**Mettl7a3, Methyltransferase-like 7A3, Mus musculus**

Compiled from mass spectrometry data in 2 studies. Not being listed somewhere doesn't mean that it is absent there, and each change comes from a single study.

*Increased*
- kidney of C57BL/6J mice | 4 weeks vs 1 week of age | 21× (n=10)
- oocytes isolated from mouse ovaries | postnatal day 10 vs day 5 | 2.1× (n=6)
- oocytes isolated from mouse ovaries | postnatal day 15 vs day 10 | 3.1× (n=6)